## TSG101 (Tumor susceptibility 101) in Macaca fascicularis

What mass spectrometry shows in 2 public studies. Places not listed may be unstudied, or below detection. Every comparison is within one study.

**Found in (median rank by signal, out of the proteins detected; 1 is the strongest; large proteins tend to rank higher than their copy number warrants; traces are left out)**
- spinal cord | rank 1100 of 5200 (1 study)
- cerebral cortex | rank 1800 of 5300 (1 study)

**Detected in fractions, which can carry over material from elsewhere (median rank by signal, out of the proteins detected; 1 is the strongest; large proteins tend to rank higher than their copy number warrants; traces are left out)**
- cerebral cortex, synaptosomes | rank 2100 of 7900 (1 study)